SM 18:1;O2/13:0

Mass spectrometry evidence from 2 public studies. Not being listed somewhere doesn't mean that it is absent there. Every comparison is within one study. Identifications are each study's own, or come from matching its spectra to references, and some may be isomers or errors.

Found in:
  blood (Homo sapiens) [1 study]
  bone marrow-derived macrophages (Mus musculus) [1 study]

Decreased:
  bone marrow-derived macrophages from mice; LPS plus IFNγ vs untreated: 2-fold (n=4)